**Plasmodium falciparum PF3D7_1223800, Citrate/oxoglutarate carrier protein, putative**

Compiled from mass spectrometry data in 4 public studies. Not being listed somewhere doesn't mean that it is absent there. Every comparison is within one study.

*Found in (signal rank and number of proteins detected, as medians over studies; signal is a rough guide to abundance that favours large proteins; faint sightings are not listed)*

gametocytes: #1200 of 4300 (1 study)
stage V gametocytes: #1300 of 2300 (1 study)
cultured cells: #2000 of 3800 (2 studies)
asexual blood stage (Plasmodium falciparum with Homo sapiens): #3300 of 5900 (1 study)